Title: Carbamoyl phosphate synthase large chain (carB1) in Clostridioides difficile

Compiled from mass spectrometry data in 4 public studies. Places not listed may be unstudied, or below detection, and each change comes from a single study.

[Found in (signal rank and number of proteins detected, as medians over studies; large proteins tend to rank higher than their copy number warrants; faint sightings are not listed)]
• cultured cells (Clostridioides difficile with Agathobacter rectalis)  rank 420 of 1700 (1 study)
• cultured cells  rank 400 of 1600 (3 studies, 240 to 780)

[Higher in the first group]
• co-culture with Agathobacter rectalis vs mono-culture — Clostridioides difficile 630 grown anaerobically in mGAM medium — 2.2x (n=4)
• spores vs vegetative cells — spores of Clostridioides difficile 630 vs vegetative cells of Clostridioides difficile 630 grown in culture — 2.2x (n=3)